**Leaf metabolite changes in tobacco at the partial green recovery stage of cucumber mosaic virus infection**

White Burley tobacco was inoculated with the M strain of cucumber mosaic virus. Leaves showing partial green recovery, in which symptoms fade as the plant's RNA silencing limits the virus, were compared by untargeted GC-MS with leaves of uninfected plants. The uninfected leaves were collected at several time points during the infection.

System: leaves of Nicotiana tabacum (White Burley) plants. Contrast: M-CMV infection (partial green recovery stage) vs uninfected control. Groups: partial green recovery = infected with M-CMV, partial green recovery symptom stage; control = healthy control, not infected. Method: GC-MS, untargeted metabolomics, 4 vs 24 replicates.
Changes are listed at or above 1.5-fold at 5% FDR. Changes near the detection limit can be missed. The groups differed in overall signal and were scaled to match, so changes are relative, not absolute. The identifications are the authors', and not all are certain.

Of 83 compounds compared, 6 were higher and none lower in “partial green recovery” than in “control”.

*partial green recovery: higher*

| Name | Factor | Replicates agreeing | q |
| --- | --- | --- | --- |
| Asparagine | 31× | 4/4 | 0.007 |
| Arginine | 20× | 4/4 | 0.0003 |
| Glutamine | 19× | 4/4 | 0.002 |
| Allantoin | 18× | 4/4 | 0.02 |
| Cyanoalanine | 15× | 4/4 | 0.0003 |
| Lysine | 3.4× | 4/4 | 0.01 |

The increases fall on nitrogen-rich compounds: the amides asparagine and glutamine, arginine, lysine and the ureide allantoin. Plants under stress use these compounds to store and move nitrogen. Cyanoalanine also rises; it is formed by cyanide detoxification, which accompanies ethylene synthesis.